# V-type proton ATPase subunit E 1 (atp6v1e1b) in Danio rerio [Q6NWK4]

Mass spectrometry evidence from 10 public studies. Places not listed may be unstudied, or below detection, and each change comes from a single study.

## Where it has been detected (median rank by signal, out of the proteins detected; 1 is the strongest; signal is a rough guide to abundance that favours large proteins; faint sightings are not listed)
- telencephalon: rank 170 of 700 (1 study)
- tectum and habenula: rank 180 of 720 (1 study)
- eye: rank 440 of 2700 (1 study)
- larva: rank 520 of 3700 (2 studies, 380 to 650)
- medulla oblongata: rank 400 of 580 (1 study)
- PAC2 cells: rank 1800 of 6400 (1 study)
- endothelial cells: rank 1200 of 2000 (1 study)
- atrium: rank 2000 of 5300 (1 study)
- larval trunk: rank 2700 of 5700 (1 study)
- liver: rank 3200 of 5200 (1 study)
- ventricle: rank 3200 of 5000 (1 study)

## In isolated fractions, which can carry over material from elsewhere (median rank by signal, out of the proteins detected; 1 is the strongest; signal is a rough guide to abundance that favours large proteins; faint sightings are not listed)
- brain, myelin: rank 140 of 480 (1 study)
- retina photoreceptors, outer segments: rank 220 of 1000 (1 study)